Title: DJ-1/PfpI domain-containing protein (LOC123157367), Triticum aestivum [A0A3B6SI59]

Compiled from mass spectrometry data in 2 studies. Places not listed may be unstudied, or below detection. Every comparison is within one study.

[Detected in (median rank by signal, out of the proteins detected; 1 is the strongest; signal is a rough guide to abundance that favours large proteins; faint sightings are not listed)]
  leaf  #1600 of 4100 (1 study)
  root  #2000 of 6100 (1 study)

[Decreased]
  drought (20% PEG-6000, 8 days) vs control [leaves of hydroponically grown wheat seedlings (cultivar Leningradskaya 6)]: 1.4x (n=3)